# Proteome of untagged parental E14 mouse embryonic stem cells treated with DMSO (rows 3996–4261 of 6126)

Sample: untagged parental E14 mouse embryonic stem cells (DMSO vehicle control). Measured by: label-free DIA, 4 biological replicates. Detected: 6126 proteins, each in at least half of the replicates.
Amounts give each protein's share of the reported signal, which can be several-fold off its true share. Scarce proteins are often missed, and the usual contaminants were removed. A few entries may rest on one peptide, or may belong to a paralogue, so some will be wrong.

Taf11 (Transcription initiation factor TFIID subunit 11) [Q99JX1]: 11 ppm; Washc4 (WASH complex subunit 4) [Q3UMB9]: 11 ppm; Utp25 (U3 small nucleolar RNA-associated protein 25 homolog) [Q8BTT6]: 11 ppm; Paip1 (Polyadenylate-binding protein-interacting protein 1) [Q8VE62]: 11 ppm; Snx4 (Sorting nexin-4) [Q91YJ2]: 11 ppm; Stn1 (CST complex subunit STN1) [Q8K2X3]: 11 ppm; Cenph (Centromere protein H) [Q9QYM8]: 11 ppm; Slmap (Sarcolemmal membrane-associated protein) [Q3URD3]: 11 ppm; Rnf126 (E3 ubiquitin-protein ligase RNF126) [Q91YL2]: 11 ppm; Pnpla6 (Patatin-like phospholipase domain-containing protein 6) [Q3TRM4]: 11 ppm; Ncaph2 (Condensin-2 complex subunit H2) [Q8BSP2]: 11 ppm; Stk4 (Serine/threonine-protein kinase 4) [Q9JI11]: 11 ppm; Znf48 (Zinc finger protein 48) [Q3US17]: 11 ppm.
Emc4 (ER membrane protein complex subunit 4) [Q9CZX9]: 11 ppm; Ehmt2 (Histone-lysine N-methyltransferase EHMT2) [Q9Z148]: 11 ppm; Esyt2 (Extended synaptotagmin-2) [Q3TZZ7]: 11 ppm; Dcaf5 (DDB1- and CUL4-associated factor 5) [Q80T85]: 11 ppm; Mcts2 (Malignant T-cell-amplified sequence 2) [Q9CQ21]: 11 ppm; Vps37b (Vacuolar protein sorting-associated protein 37B) [Q8R0J7]: 11 ppm; Wac (WW domain-containing adapter protein with coiled-coil) [Q924H7]: 11 ppm; Ccdc50 (Coiled-coil domain-containing protein 50) [Q810U5]: 11 ppm; Hdhd2 (Haloacid dehalogenase-like hydrolase domain-containing protein 2) [Q3UGR5]: 11 ppm; Uqcc4 (Ubiquinol-cytochrome c reductase complex assembly factor 4) [Q6RUT7]: 11 ppm; Tbk1 (Serine/threonine-protein kinase TBK1) [Q9WUN2]: 11 ppm; Pex1 (Peroxisomal ATPase PEX1) [Q5BL07]: 11 ppm; Mex3c/Mex3d (RNA-binding E3 ubiquitin-protein ligase MEX3C) [Q05A36]: 11 ppm.
Elmo2 (Engulfment and cell motility protein 2) [Q8BHL5]: 11 ppm; Map4k1 (Mitogen-activated protein kinase kinase kinase kinase 1) [P70218]: 11 ppm; Lamtor1 (Ragulator complex protein LAMTOR1) [Q9CQ22]: 11 ppm; Smap2 (Stromal membrane-associated protein 2) [Q7TN29]: 11 ppm; Dph2 (2-(3-amino-3-carboxypropyl)histidine synthase subunit 2) [Q9CR25]: 11 ppm; Fcho2 (F-BAR domain only protein 2) [Q3UQN2]: 11 ppm; Kbtbd11 (Kelch repeat and BTB domain-containing protein 11) [Q8BNW9]: 11 ppm; Myo1c (Unconventional myosin-Ic) [Q9WTI7]: 11 ppm; Pafah1b2 (Platelet-activating factor acetylhydrolase IB subunit alpha2) [Q61206]: 11 ppm; Sdf4 (45 kDa calcium-binding protein) [Q61112]: 11 ppm; Zc3h10 (Zinc finger CCCH domain-containing protein 10) [Q8R205]: 11 ppm; Flii (Protein flightless-1 homolog) [Q9JJ28]: 11 ppm; Tpm2 (Tropomyosin beta chain) [P58774]: 11 ppm.
Znf518b (Zinc finger protein 518B) [B2RRE4]: 11 ppm; Tenm3 (Teneurin-3) [Q9WTS6]: 11 ppm, found in 3 of 4; Pimreg (Protein PIMREG) [Q8BFY7]: 11 ppm; Notch2 (Neurogenic locus notch homolog protein 2) [O35516]: 11 ppm; Zscan21 (Zinc finger and SCAN domain-containing protein 21) [Q07231]: 11 ppm; Ubxn4 (UBX domain-containing protein 4) [Q8VCH8]: 11 ppm; Txn2 (Thioredoxin, mitochondrial) [P97493]: 10 ppm; Jade3 (Protein Jade-3) [Q6IE82]: 10 ppm; Ppfia2 (Liprin-alpha-2) [Q8BSS9]: 10 ppm; Thoc6 (THO complex subunit 6 homolog) [Q5U4D9]: 10 ppm; Iqcb1 (IQ calmodulin-binding motif-containing protein 1) [Q8BP00]: 10 ppm; Clk3 (Dual specificity protein kinase CLK3) [O35492]: 10 ppm; Nt5c3b (7-methylguanosine phosphate-specific 5'-nucleotidase) [Q3UFY7]: 10 ppm.
Rpusd3 (Mitochondrial mRNA pseudouridine synthase Rpusd3) [Q14AI6]: 10 ppm; Znf462 (Zinc finger protein 462) [B1AWL2]: 10 ppm; Znf532 (Zinc finger protein 532) [Q6NXK2]: 10 ppm; Atxn7l3b (Ataxin-7-like protein 3B) [Q3UD01]: 10 ppm; Exoc1 (Exocyst complex component 1) [Q8R3S6]: 10 ppm; Prmt6 (Protein arginine N-methyltransferase 6) [Q6NZB1]: 10 ppm; Rragc (Ras-related GTP-binding protein C) [Q99K70]: 10 ppm; Tnrc6b (Trinucleotide repeat-containing gene 6B protein) [Q8BKI2]: 10 ppm; Usp15 (Ubiquitin carboxyl-terminal hydrolase 15) [Q8R5H1]: 10 ppm; Psmg2 (Proteasome assembly chaperone 2) [Q9EST4]: 10 ppm; Nav1 (Neuron navigator 1) [Q8CH77]: 10 ppm; Pik3c3 (Phosphatidylinositol 3-kinase catalytic subunit type 3) [Q6PF93]: 10 ppm; Elp5 (Elongator complex protein 5) [Q99L85]: 10 ppm.
Arl15 (ADP-ribosylation factor-like protein 15) [Q8BGR6]: 10 ppm; Msra (Mitochondrial peptide methionine sulfoxide reductase) [Q9D6Y7]: 10 ppm; Crtap (Cartilage-associated protein) [Q9CYD3]: 10 ppm; B1ARW8 (Uncharacterized protein C1orf122 homolog): 10 ppm; Etv5 (ETS translocation variant 5) [Q9CXC9]: 10 ppm; Kansl1 (KAT8 regulatory NSL complex subunit 1) [Q80TG1]: 10 ppm; Rdh11 (Retinol dehydrogenase 11) [Q9QYF1]: 10 ppm; Snx9 (Sorting nexin-9) [Q91VH2]: 10 ppm; Thnsl1 (Threonine synthase-like 1) [Q8BH55]: 10 ppm; Plekhg5 (Pleckstrin homology domain-containing family G member 5) [Q66T02]: 10 ppm; Dars2 (Aspartate--tRNA ligase, mitochondrial) [Q8BIP0]: 10 ppm; Aldob (Fructose-bisphosphate aldolase B) [Q91Y97]: 10 ppm; Adam10 (Disintegrin and metalloproteinase domain-containing protein 10) [O35598]: 10 ppm.
Plcg1 (1-phosphatidylinositol 4,5-bisphosphate phosphodiesterase gamma-1) [Q62077]: 10 ppm; Anapc13 (Anaphase-promoting complex subunit 13) [Q8R034]: 10 ppm; Lrch1 (Leucine-rich repeat and calponin homology domain-containing protein 1) [P62046]: 10 ppm; Tfdp1 (Transcription factor Dp-1) [Q08639]: 10 ppm; Dlc1 (Rho GTPase-activating protein 7) [Q9R0Z9]: 10 ppm; Arih2 (E3 ubiquitin-protein ligase ARIH2) [Q9Z1K6]: 10 ppm; Cfap298 (Cilia- and flagella-associated protein 298) [Q8BL95]: 10 ppm; Gmppa (Mannose-1-phosphate guanylyltransferase regulatory subunit alpha) [Q922H4]: 10 ppm; Dlg3/Dlg1 (Disks large homolog 3) [P70175]: 10 ppm; Unk (RING finger protein unkempt homolog) [Q8BL48]: 10 ppm; Nelfcd (Negative elongation factor D) [Q922L6]: 10 ppm; Spcs3 (Signal peptidase complex subunit 3) [Q6ZWQ7]: 10 ppm; Pim2 (Serine/threonine-protein kinase pim-2) [Q62070]: 10 ppm.
Trim26 (Tripartite motif-containing protein 26) [Q99PN3]: 10 ppm; Padi2 (Protein-arginine deiminase type-2) [Q08642]: 10 ppm; Hira (Protein HIRA) [Q61666]: 10 ppm; Pex16 (Peroxisomal membrane protein PEX16) [Q91XC9]: 10 ppm; Slc15a1 (Solute carrier family 15 member 1) [Q9JIP7]: 10 ppm; Prkdc (DNA-dependent protein kinase catalytic subunit) [P97313]: 10 ppm; Maea (E3 ubiquitin-protein transferase MAEA) [Q4VC33]: 10 ppm; Cops7b (COP9 signalosome complex subunit 7b) [Q8BV13]: 10 ppm; Gtpbp10 (GTP-binding protein 10) [Q8K013]: 10 ppm; Commd1 (COMM domain-containing protein 1) [Q8K4M5]: 10 ppm; Me1 (NADP-dependent malic enzyme) [P06801]: 10 ppm; Polr3b (DNA-directed RNA polymerase III subunit RPC2) [P59470]: 10 ppm; Lnpep (Leucyl-cystinyl aminopeptidase) [Q8C129]: 10 ppm.
Gsto1 (Glutathione S-transferase omega-1) [O09131]: 10 ppm; Lmtk2 (Serine/threonine-protein kinase LMTK2) [Q3TYD6]: 10 ppm; Spindoc (Spindlin interactor and repressor of chromatin-binding protein) [Q05AH6]: 10 ppm; Pou2f3 (POU domain, class 2, transcription factor 3) [P31362]: 10 ppm; Phf10 (PHD finger protein 10) [Q9D8M7]: 10 ppm; Kdm6b (Lysine-specific demethylase 6B) [Q5NCY0]: 10 ppm; Chchd1 (Small ribosomal subunit protein mS37) [Q9CQA6]: 10 ppm; Timm10b (Mitochondrial import inner membrane translocase subunit Tim10 B) [Q9WV96]: 10 ppm; Phyh (Phytanoyl-CoA dioxygenase, peroxisomal) [O35386]: 10 ppm; Natd1 (Protein NATD1) [Q9DBW3]: 10 ppm; Fndc3a (Fibronectin type-III domain-containing protein 3A) [Q8BX90]: 10 ppm; Ripk3 (Receptor-interacting serine/threonine-protein kinase 3) [Q9QZL0]: 10 ppm; Txnip (Thioredoxin-interacting protein) [Q8BG60]: 9.9 ppm.
Ldlrap1 (Low density lipoprotein receptor adapter protein 1) [Q8C142]: 9.9 ppm; Scrn2 (Secernin-2) [Q8VCA8]: 9.9 ppm; Otud7b (OTU domain-containing protein 7B) [B2RUR8]: 9.9 ppm; Fhip2a (FHF complex subunit HOOK interacting protein 2A) [Q8CDM8]: 9.9 ppm; Gtf2h2 (General transcription factor IIH subunit 2) [Q9JIB4]: 9.9 ppm; Hdac3 (Histone deacetylase 3) [O88895]: 9.9 ppm; Rab5b (Ras-related protein Rab-5B) [P61021]: 9.9 ppm; Cadm4 (Cell adhesion molecule 4) [Q8R464]: 9.9 ppm; Cnot4 (CCR4-NOT transcription complex subunit 4) [Q8BT14]: 9.9 ppm; Arfgap3 (ADP-ribosylation factor GTPase-activating protein 3) [Q9D8S3]: 9.9 ppm; Tefm (Transcription elongation factor, mitochondrial) [Q5SSK3]: 9.8 ppm; Stx6 (Syntaxin-6) [Q9JKK1]: 9.8 ppm; Ccdc167 (Coiled-coil domain-containing protein 167) [Q9D162]: 9.8 ppm.
Wfs1 (Wolframin) [P56695]: 9.8 ppm; Dnah8 (Dynein axonemal heavy chain 8) [Q91XQ0]: 9.8 ppm; Ppp1r9b (Neurabin-2) [Q6R891]: 9.8 ppm; Ccp110 (Centriolar coiled-coil protein of 110 kDa) [Q7TSH4]: 9.8 ppm; Wipf2 (WAS/WASL-interacting protein family member 2) [Q6PEV3]: 9.8 ppm; Cdca7 (Cell division cycle-associated protein 7) [Q9D0M2]: 9.8 ppm; Hpcal1 (Hippocalcin-like protein 1) [P62748]: 9.8 ppm; Snrnp35 (U11/U12 small nuclear ribonucleoprotein 35 kDa protein) [Q9D384]: 9.8 ppm; Gsk3a (Glycogen synthase kinase-3 alpha) [Q2NL51]: 9.8 ppm; Rabepk (Rab9 effector protein with kelch motifs) [Q8VCH5]: 9.8 ppm; Med27 (Mediator of RNA polymerase II transcription subunit 27) [Q9DB40]: 9.7 ppm; Sorbs1 (Sorbin and SH3 domain-containing protein 1) [Q62417]: 9.7 ppm; Sptb/Sptbn1 (Spectrin beta chain, erythrocytic) [P15508]: 9.7 ppm.
Bad (Bcl2-associated agonist of cell death) [Q61337]: 9.7 ppm; Prr12 (Proline-rich protein 12) [E9PYL2]: 9.7 ppm; Cuedc2 (CUE domain-containing protein 2) [Q9CXX9]: 9.7 ppm; Ahsa2 (Activator of 90 kDa heat shock protein ATPase homolog 2) [Q8N9S3]: 9.7 ppm; Kif18b/Kif18a (Kinesin-like protein KIF18B) [Q6PFD6]: 9.7 ppm; Map3k7 (Mitogen-activated protein kinase kinase kinase 7) [Q62073]: 9.7 ppm; Cmtr1 (Cap-specific mRNA (nucleoside-2'-O-)-methyltransferase 1) [Q9DBC3]: 9.7 ppm; Smg5 (Nonsense-mediated mRNA decay factor SMG5) [Q6ZPY2]: 9.7 ppm; Mtbp (Mdm2-binding protein) [Q8BJS8]: 9.7 ppm; Aak1 (AP2-associated protein kinase 1) [Q3UHJ0]: 9.7 ppm; Eapp (E2F-associated phosphoprotein) [Q5BU09]: 9.7 ppm; Pigw (Glucosaminyl-phosphatidylinositol-acyltransferase PIGW) [Q8C398]: 9.7 ppm, found in 3 of 4; Lama1 (Laminin subunit alpha-1) [P19137]: 9.6 ppm.
Rnaset2a/Rnaset2b (Ribonuclease T2-A) [C0HKG5]: 9.6 ppm; Nrde2 (Nuclear exosome regulator NRDE2) [Q80XC6]: 9.6 ppm; Ate1 (Arginyl-tRNA--protein transferase 1) [Q9Z2A5]: 9.6 ppm; Aff1 (AF4/FMR2 family member 1) [O88573]: 9.6 ppm; Gorab (RAB6-interacting golgin) [Q8BRM2]: 9.6 ppm; Hsd17b11 (Estradiol 17-beta-dehydrogenase 11) [Q9EQ06]: 9.6 ppm; Slc27a4 (Long-chain fatty acid transport protein 4) [Q91VE0]: 9.6 ppm; Cep41 (Centrosomal protein of 41 kDa) [Q99NF3]: 9.6 ppm; Cfap410 (Cilia- and flagella-associated protein 410) [Q8C6G1]: 9.6 ppm; Mycbp2 (E3 ubiquitin-protein ligase MYCBP2) [Q7TPH6]: 9.5 ppm; Tmem19 (Transmembrane protein 19) [Q91W52]: 9.5 ppm, found in 3 of 4; Pank4 (4'-phosphopantetheine phosphatase) [Q80YV4]: 9.5 ppm; Klc1 (Kinesin light chain 1) [O88447]: 9.5 ppm.
Xylb (Xylulose kinase) [Q3TNA1]: 9.5 ppm; Blvra (Biliverdin reductase A) [Q9CY64]: 9.5 ppm; Gtf3c4 (General transcription factor 3C polypeptide 4) [Q8BMQ2]: 9.5 ppm; Cd38 (ADP-ribosyl cyclase/cyclic ADP-ribose hydrolase 1) [P56528]: 9.5 ppm; Heatr5b (HEAT repeat-containing protein 5B) [Q8C547]: 9.5 ppm; Sorl1 (Sortilin-related receptor) [O88307]: 9.5 ppm; Sparc (SPARC) [P07214]: 9.5 ppm; Smug1 (Single-strand selective monofunctional uracil DNA glycosylase) [Q6P5C5]: 9.5 ppm; Mrpl40 (Large ribosomal subunit protein mL40) [Q9Z2Q5]: 9.5 ppm; Trim2 (Tripartite motif-containing protein 2) [Q9ESN6]: 9.4 ppm; Alad (Delta-aminolevulinic acid dehydratase) [P10518]: 9.4 ppm; Mettl3 (N(6)-adenosine-methyltransferase catalytic subunit METTL3) [Q8C3P7]: 9.4 ppm; Pxn (Paxillin) [Q8VI36]: 9.4 ppm.
Aurkaip1 (Small ribosomal subunit protein mS38) [Q9DCJ7]: 9.4 ppm; Tomm7 (Mitochondrial import receptor subunit TOM7 homolog) [Q9D173]: 9.4 ppm; Topors (E3 ubiquitin-protein ligase Topors) [Q80Z37]: 9.4 ppm; Mlst8 (Target of rapamycin complex subunit LST8) [Q9DCJ1]: 9.4 ppm; Nelfb (Negative elongation factor B) [Q8C4Y3]: 9.4 ppm; Ap3b2 (AP-3 complex subunit beta-2) [Q9JME5]: 9.4 ppm; Hjurp (Holliday junction recognition protein) [Q6PG16]: 9.4 ppm; Bud23 (18S rRNA (guanine-N(7))-methyltransferase) [Q9CY21]: 9.4 ppm; Epb41 (Protein 4.1) [P48193]: 9.4 ppm; Rabgap1 (Rab GTPase-activating protein 1) [A2AWA9]: 9.4 ppm; Adissp (Adipose-secreted signaling protein) [Q9D1K7]: 9.4 ppm; Ggct (Gamma-glutamylcyclotransferase) [Q9D7X8]: 9.4 ppm; R3hcc1 (R3H and coiled-coil domain-containing protein 1) [Q8BSI6]: 9.4 ppm.
Tex30 (Testis-expressed protein 30) [Q3TUU5]: 9.3 ppm; Fbxo38 (F-box only protein 38) [Q8BMI0]: 9.3 ppm; Rnf220 (E3 ubiquitin-protein ligase Rnf220) [Q6PDX6]: 9.3 ppm; Ppt1 (Palmitoyl-protein thioesterase 1) [O88531]: 9.3 ppm; Nemp1 (Nuclear envelope integral membrane protein 1) [Q6ZQE4]: 9.3 ppm; Sh3d19 (SH3 domain-containing protein 19) [Q91X43]: 9.3 ppm; Fntb (Protein farnesyltransferase subunit beta) [Q8K2I1]: 9.3 ppm; Aars2 (Alanine--tRNA ligase, mitochondrial) [Q14CH7]: 9.3 ppm; Spag9 (C-Jun-amino-terminal kinase-interacting protein 4) [Q58A65]: 9.3 ppm; Neu1 (Sialidase-1) [O35657]: 9.3 ppm; Rlim (E3 ubiquitin-protein ligase RLIM) [Q9WTV7]: 9.3 ppm; Bub1 (Mitotic checkpoint serine/threonine-protein kinase BUB1) [O08901]: 9.3 ppm; Armt1 (Damage-control phosphatase ARMT1) [A6H630]: 9.3 ppm.
Pms2 (Mismatch repair endonuclease PMS2) [P54279]: 9.3 ppm; Ing4 (Inhibitor of growth protein 4) [Q8C0D7]: 9.3 ppm; Polr1h (DNA-directed RNA polymerase I subunit RPA12) [Q791N7]: 9.3 ppm; Usp1 (Ubiquitin carboxyl-terminal hydrolase 1) [Q8BJQ2]: 9.2 ppm; Nsmce1 (Non-structural maintenance of chromosomes element 1 homolog) [Q9D720]: 9.2 ppm; Snupn (Snurportin-1) [Q80W37]: 9.2 ppm; Plbd2 (Putative phospholipase B-like 2) [Q3TCN2]: 9.2 ppm; Cox19 (Cytochrome c oxidase assembly protein COX19) [Q8K0C8]: 9.2 ppm; Wdr53 (WD repeat-containing protein 53) [Q9DB94]: 9.2 ppm; Tpmt (Thiopurine S-methyltransferase) [O55060]: 9.2 ppm; Ccdc51 (Mitochondrial potassium channel) [Q3URS9]: 9.2 ppm; FRRS1 (Ferric-chelate reductase 1) [Q8K385]: 9.2 ppm; Phf14 (PHD finger protein 14) [Q9D4H9]: 9.2 ppm.
Adar (Double-stranded RNA-specific adenosine deaminase) [Q99MU3]: 9.2 ppm; Tdrd3 (Tudor domain-containing protein 3) [Q91W18]: 9.2 ppm; Eci2 (Enoyl-CoA delta isomerase 2) [Q9WUR2]: 9.2 ppm; Egln1 (Egl nine homolog 1) [Q91YE3]: 9.1 ppm; Mbip (MAP3K12-binding inhibitory protein 1) [Q99LQ1]: 9.1 ppm; Naga (Alpha-N-acetylgalactosaminidase) [Q9QWR8]: 9.1 ppm; Commd10 (COMM domain-containing protein 10) [Q8JZY2]: 9.1 ppm; Paox (Peroxisomal N(1)-acetyl-spermine/spermidine oxidase) [Q8C0L6]: 9.1 ppm; Fcsk (L-fucose kinase) [Q7TMC8]: 9.1 ppm; Caskin2/Lsm7 (Caskin-2) [Q8VHK1]: 9.1 ppm; Phf12 (PHD finger protein 12) [Q5SPL2]: 9.1 ppm; Aebp2 (Zinc finger protein AEBP2) [Q9Z248]: 9.1 ppm; Nit1 (Deaminated glutathione amidase) [Q8VDK1]: 9.1 ppm.
Fam193a (Protein FAM193A) [Q8CGI1]: 9.1 ppm; Itprid2 (Protein ITPRID2) [Q922B9]: 9.1 ppm; Ints9 (Integrator complex subunit 9) [Q8K114]: 9.1 ppm; Akap10 (A-kinase anchor protein 10, mitochondrial) [O88845]: 9.1 ppm; Lancl2 (LanC-like protein 2) [Q9JJK2]: 9.1 ppm; Gmnn (Geminin) [O88513]: 9.1 ppm; Churc1 (Protein Churchill) [Q6DG52]: 9.1 ppm; Ptcd1 (Pentatricopeptide repeat-containing protein 1, mitochondrial) [Q8C2E4]: 9 ppm; RO60 (RNA-binding protein Ro60) [O08848]: 9 ppm; Cttnbp2nl (CTTNBP2 N-terminal-like protein) [Q99LJ0]: 9 ppm; Rad51c (DNA repair protein RAD51 homolog 3) [Q924H5]: 9 ppm; Trmt10a (tRNA methyltransferase 10 homolog A) [Q8C1Z8]: 9 ppm; Hes1 (Transcription factor HES-1) [P35428]: 9 ppm.
Baiap2 (BAR/IMD domain-containing adapter protein 2) [Q8BKX1]: 9 ppm; Ddias (DNA damage-induced apoptosis suppressor protein) [Q6NZG4]: 9 ppm; Ino80c (INO80 complex subunit C) [Q8BHA0]: 9 ppm; Atp2c1 (Calcium-transporting ATPase type 2C member 1) [Q80XR2]: 9 ppm; Dmxl1 (DmX-like protein 1) [Q6PNC0]: 9 ppm; Rreb1 (Ras-responsive element-binding protein 1) [Q3UH06]: 9 ppm; Hemk2 (Methyltransferase HEMK2) [Q6SKR2]: 9 ppm; Rassf7 (Ras association domain-containing protein 7) [Q9DD19]: 9 ppm; Anapc4 (Anaphase-promoting complex subunit 4) [Q91W96]: 9 ppm; Uqcc2 (Ubiquinol-cytochrome c reductase complex assembly factor 2) [Q9CQY6]: 8.9 ppm; Vps33b (Vacuolar protein sorting-associated protein 33B) [P59016]: 8.9 ppm; Mrpl37 (Large ribosomal subunit protein mL37) [Q921S7]: 8.9 ppm; Chka (Choline kinase alpha) [O54804]: 8.9 ppm.
Tcl1a (T-cell leukemia/lymphoma protein 1A) [P56280]: 8.9 ppm; Arl2bp (ADP-ribosylation factor-like protein 2-binding protein) [Q9D385]: 8.9 ppm; Med30 (Mediator of RNA polymerase II transcription subunit 30) [Q9CQI9]: 8.9 ppm; Plod2 (Procollagen-lysine,2-oxoglutarate 5-dioxygenase 2) [Q9R0B9]: 8.9 ppm; Creld1 (Protein disulfide isomerase Creld1) [Q91XD7]: 8.9 ppm; Camk2g (Calcium/calmodulin-dependent protein kinase type II subunit gamma) [Q923T9]: 8.9 ppm.